Rattus norvegicus Fitm2 – Fat storage-inducing transmembrane protein 2

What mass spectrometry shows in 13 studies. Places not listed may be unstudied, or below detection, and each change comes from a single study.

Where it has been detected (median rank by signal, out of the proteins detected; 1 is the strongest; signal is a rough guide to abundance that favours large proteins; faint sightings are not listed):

  cultured neuronal cells — rank 1600 of 6300 (1 study)
  heart left ventricle — rank 1200 of 3300 (3 studies, 990 to 1800)
  trigeminal ganglion — rank 2300 of 4800 (1 study)
  heart — rank 2600 of 4400 (3 studies, 820 to 2600)
  left ventricle — rank 2900 of 5400 (1 study)
  right atrium — rank 3100 of 5700 (1 study)
  left atrium — rank 3200 of 5600 (1 study)
  atrial cardiomyocytes — rank 2900 of 4400 (1 study)
  INS-1E cells — rank 4700 of 10000 (1 study)
  right ventricle — rank 3600 of 5300 (1 study)
  bone marrow mesenchymal stromal cells — rank 4500 of 7300 (1 study)

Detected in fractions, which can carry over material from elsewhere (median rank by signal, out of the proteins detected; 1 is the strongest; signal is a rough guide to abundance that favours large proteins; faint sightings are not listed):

  liver, microsomes — rank 1400 of 5400 (1 study)
  INS-1E cells, membranes — rank 2200 of 9300 (1 study)

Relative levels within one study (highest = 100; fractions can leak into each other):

  fractions of INS-1E cells: membranes 100, whole 31, nucleus 19

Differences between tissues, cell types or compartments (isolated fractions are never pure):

  membrane fraction vs total lysate, in Rattus norvegicus INS-1E cells: 2.6× higher (n=3)
  nucleus vs total lysate, in Rattus norvegicus INS-1E cells: 1.7× lower (n=3)